Prosbeta4, Proteasome subunit beta in Drosophila melanogaster

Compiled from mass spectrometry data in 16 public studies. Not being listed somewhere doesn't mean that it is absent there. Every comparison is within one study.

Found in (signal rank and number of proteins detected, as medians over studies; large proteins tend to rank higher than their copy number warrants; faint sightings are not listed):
S2 cells (Drosophila melanogaster with Cricket paralysis virus) [#280 of 1400 (1 study)]
prepupa [#630 of 6900 (1 study)]
S2 cells [#290 of 1400 (1 study)]
embryo [#330 of 1600 (1 study)]
larva [#620 of 5100 (2 studies, 590 to 660)]
S2R+ cells [#620 of 4200 (1 study)]
testis [#740 of 5700 (1 study)]
whole body [#900 of 4300 (2 studies, 750 to 1100)]
midgut [#600 of 1900 (2 studies, 570 to 630)]
head [#1200 of 5300 (3 studies, 730 to 1600)]
flight muscle [#880 of 2200 (1 study)]

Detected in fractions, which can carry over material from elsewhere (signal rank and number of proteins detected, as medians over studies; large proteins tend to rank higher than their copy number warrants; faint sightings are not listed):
L2-4 cells, cytoplasm [#200 of 3300 (1 study)]
L2-4 cells, membranes [#360 of 3900 (1 study)]
L2-4 cells, soluble nuclear extract [#430 of 3800 (1 study)]
L2-4 cells, chromatin [#540 of 3400 (1 study)]

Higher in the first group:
salm knockdown vs wild type, in indirect flight muscles of adult Drosophila melanogaster: 1.7-fold (n=2)

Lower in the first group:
lgl mutant vs wild type, at 6 h, in intestines of adult Drosophila melanogaster: 1.7-fold (n=3)

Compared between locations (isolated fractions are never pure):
jump muscle vs flight muscle, in Drosophila melanogaster: 1.3-fold higher (n=2)